**Copper added to high iron in human Huh7 hepatoma cells: 10 mM iron plus copper versus 10 mM iron alone**

Huh7 human hepatoma cells were given 10 mM ferric ammonium citrate for 24 hours either with or without 3 µM copper, so that the only difference between the groups is the trace copper. Copper can bind protein thiols and damage iron-sulfur cluster enzymes, and in this model it converts a tolerated iron load into cell death.

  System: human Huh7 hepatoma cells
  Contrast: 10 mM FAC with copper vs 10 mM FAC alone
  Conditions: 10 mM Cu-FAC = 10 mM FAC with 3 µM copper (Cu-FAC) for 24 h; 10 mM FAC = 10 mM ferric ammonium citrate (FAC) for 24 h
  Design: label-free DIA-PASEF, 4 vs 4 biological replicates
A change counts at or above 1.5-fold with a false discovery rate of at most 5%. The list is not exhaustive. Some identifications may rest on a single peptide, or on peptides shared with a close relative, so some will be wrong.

Of 9839 proteins compared, 42 were higher and 80 lower in “10 mM Cu-FAC” than in “10 mM FAC”.

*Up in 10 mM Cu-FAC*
  CRYAB [4.7-fold, 4/4 agree, q=1e-05]
  GADD45B [4-fold, 4/4 agree, q=2e-05]
  GADD45A [3.1-fold, 4/4 agree, q=0.0002]
  ZFAND2A [2.7-fold, 4/4 agree, q=9e-05]
  AZIN1 [2.6-fold, 4/4 agree, q=0.006]
  HHIPL2 [2.4-fold, 4/4 agree, q=0.02]
  HSPA6 [2.4-fold, 4/4 agree, q=7e-05]
  PIM3 [2.3-fold, 4/4 agree, q=0.009]
  BAAT [2.2-fold, 4/4 agree, q=0.01]
  KDELR2 [2.2-fold, 4/4 agree, q=0.0005]
  MFAP4 [2.1-fold, 4/4 agree, q=0.04]
  DUSP1 [2-fold, 4/4 agree, q=0.0005]
  DGAT2 [1.9-fold, 4/4 agree, q=0.004]
  NCF2 [1.8-fold, 4/4 agree, q=0.002]
  HIF1A [1.8-fold, 3/3 agree, q=0.03]
  JUNB [1.8-fold, 4/4 agree, q=0.0003]
  C6orf136 [1.7-fold, 4/4 agree, q=0.01]
  AKIP1 [1.7-fold, 4/4 agree, q=0.05]
  FOSL1 [1.7-fold, 4/4 agree, q=0.005]
  FOSL2 [1.7-fold, 4/4 agree, q=0.02]
  PPP1R15A [1.7-fold, 4/4 agree, q=0.003]
  PCGF2 [1.6-fold, 4/4 agree, q=0.007]
  KDELR1 [1.6-fold, 4/4 agree, q=0.0007]
  ZNF367 [1.6-fold, 4/4 agree, q=0.005]
  OSGIN1 [1.6-fold, 4/4 agree, q=0.007]
  RASD1 [1.6-fold, 4/4 agree, q=0.004]
  COX6A1 [1.6-fold, 4/4 agree, q=0.004]
  MPP7 [1.6-fold, 4/4 agree, q=0.03]
  TNNI2 [1.6-fold, 4/4 agree, q=0.01]
  SLC50A1 [1.6-fold, 4/4 agree, q=0.03]
  ANKRD1 [1.6-fold, 4/4 agree, q=0.003]
  RRAD [1.6-fold, 4/4 agree, q=0.004]
  IER2 [1.6-fold, 4/4 agree, q=0.02]
  PLK2 [1.6-fold, 4/4 agree, q=0.009]
  JDP2 [1.5-fold, 4/4 agree, q=0.02]
  TPPP3 [1.5-fold, 3/3 agree, q=0.03]
  ZNF737 [1.5-fold, 4/4 agree, q=0.05]
  UBD [1.5-fold, 4/4 agree, q=0.009]
  FAM157A [1.5-fold, 4/4 agree, q=0.02]
  MAFF [1.5-fold, 4/4 agree, q=0.006]
  MAGEF1 [1.5-fold, 4/4 agree, q=0.002]
  SLC36A4 [1.5-fold, 4/4 agree, q=0.04]

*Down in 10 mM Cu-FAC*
  CXCL5 [3.4-fold, 4/4 agree, q=0.002]
  ACAP1 [2.7-fold, 2/2 agree, q=0.003]
  CMC2 [2.2-fold, 4/4 agree, q=0.006]
  BRICD5 [2.2-fold, 4/4 agree, q=0.0003]
  HMGN2 [2.2-fold, 4/4 agree, q=0.0005]
  CLDN23 [2.2-fold, 4/4 agree, q=0.005]
  TSPAN13 [2.1-fold, 3/3 agree, q=0.002]
  FBXL8 [2.1-fold, 4/4 agree, q=0.0009]
  TIMM17A [2.1-fold, 4/4 agree, q=0.0009]
  ELOF1 [2.1-fold, 4/4 agree, q=0.0006]
  ARLN [2-fold, 2/2 agree, q=0.008]
  NPW [2-fold, 2/2 agree, q=0.02]
  CCNB1 [2-fold, 4/4 agree, q=1e-05]
  PIMREG [2-fold, 4/4 agree, q=0.0001]
  ARV1 [2-fold, 4/4 agree, q=0.01]
  CHCHD2 [1.9-fold, 4/4 agree, q=0.005]
  COA4 [1.9-fold, 4/4 agree, q=2e-05]
  IGF2 [1.8-fold, 4/4 agree, q=0.0004]
  NOMO2 [1.8-fold, 3/3 agree, q=0.02]
  H3C1 [1.8-fold, 4/4 agree, q=0.0009]
  GTSE1 [1.8-fold, 4/4 agree, q=7e-05]
  CCDC167 [1.8-fold, 4/4 agree, q=0.004]
  COX6B1 [1.8-fold, 4/4 agree, q=0.004]
  PNMA2 [1.7-fold, 4/4 agree, q=0.05]
  PSRC1 [1.7-fold, 4/4 agree, q=0.001]
  SCGB1A1 [1.7-fold, 4/4 agree, q=0.04]
  CDC20 [1.7-fold, 4/4 agree, q=0.0001]
  TMEM243 [1.7-fold, 4/4 agree, q=0.002]
  SLC39A7 [1.7-fold, 4/4 agree, q=7e-05]
  DERPC [1.7-fold, 4/4 agree, q=7e-05]
  RAB5IF [1.7-fold, 4/4 agree, q=0.03]
  CHCHD7 [1.7-fold, 4/4 agree, q=0.002]
  ATP6V0C [1.7-fold, 4/4 agree, q=0.004]
  METTL2A [1.7-fold, 4/4 agree, q=0.006]
  UQCC4 [1.7-fold, 4/4 agree, q=0.05]
  HRH4 [1.7-fold, 4/4 agree, q=0.004]
  MEA1 [1.7-fold, 4/4 agree, q=0.001]
  GGT1 [1.7-fold, 4/4 agree, q=0.004]
  IGFBP6 [1.7-fold, 2/2 agree, q=0.02]
  NAA60 [1.7-fold, 3/3 agree, q=0.01]
  TROAP [1.6-fold, 4/4 agree, q=0.002]
  ZSCAN5A [1.6-fold, 4/4 agree, q=0.002]
  FAM174B [1.6-fold, 4/4 agree, q=0.03]
  CNBP [1.6-fold, 4/4 agree, q=0.0005]
  NUDT4 [1.6-fold, 4/4 agree, q=0.006]
  CCNA2 [1.6-fold, 4/4 agree, q=5e-05]
  YBX1 [1.6-fold, 4/4 agree, q=0.0008]
  EEF1A1 [1.6-fold, 4/4 agree, q=0.002]
  ZNF337 [1.6-fold, 2/2 agree, q=0.04]
  PTTG1 [1.6-fold, 4/4 agree, q=0.005]
  NCBP2AS2 [1.6-fold, 4/4 agree, q=0.001]
  ZNF428 [1.6-fold, 4/4 agree, q=0.007]
  KLF16 [1.6-fold, 4/4 agree, q=0.002]
  ADAMTS9 [1.6-fold, 3/3 agree, q=0.01]
  RPL10 [1.6-fold, 4/4 agree, q=6e-05]
  LIMS1 [1.6-fold, 4/4 agree, q=0.003]
  PCDHGA10 [1.6-fold, 3/3 agree, q=0.02]
  SMIM26 [1.6-fold, 4/4 agree, q=0.003]
  IKZF5 [1.6-fold, 4/4 agree, q=0.04]
  CMTM8 [1.5-fold, 4/4 agree, q=0.01]
  RPL22L1 [1.5-fold, 4/4 agree, q=0.002]
  EIF3C [1.5-fold, 4/4 agree, q=0.007]
  PLK1 [1.5-fold, 4/4 agree, q=6e-05]
  FHL2 [1.5-fold, 4/4 agree, q=0.003]
  SLC40A1 [1.5-fold, 4/4 agree, q=0.0001]
  WNK4 [1.5-fold, 4/4 agree, q=0.01]
  SLC25A28 [1.5-fold, 4/4 agree, q=0.01]
  CKAP2L [1.5-fold, 4/4 agree, q=0.0001]
  NUSAP1 [1.5-fold, 4/4 agree, q=5e-05]
  TXNL1 [1.5-fold, 4/4 agree, q=6e-05]
  RPLP0P6 [1.5-fold, 4/4 agree, q=0.02]
  ZNHIT1 [1.5-fold, 4/4 agree, q=0.02]
  ZNF593 [1.5-fold, 4/4 agree, q=6e-05]
  CHCHD4 [1.5-fold, 4/4 agree, q=0.005]
  NLRC4 [1.5-fold, 4/4 agree, q=0.007]
  NUDT4B [1.5-fold, 4/4 agree, q=0.009]
  RPL8 [1.5-fold, 4/4 agree, q=0.0003]
  PCDH9 [1.5-fold, 4/4 agree, q=0.008]

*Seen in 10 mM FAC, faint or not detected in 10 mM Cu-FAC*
  CACFD1 [4/4 replicates]
  RPL39/RPL39P5 [4/4 replicates]

Heat shock and proteotoxic stress proteins increase, including HSPA6 (an inducible HSP70), alpha-crystallin B and ZFAND2A, together with immediate-early and stress genes such as GADD45A/B, DUSP1, JUNB, FOSL1 and PPP1R15A. Mitotic proteins (CCNB1, CDC20, PLK1), the cytochrome c oxidase subunit COX6B1 and the assembly factors CMC2 and COA4 decrease, consistent with halted proliferation and impaired mitochondria.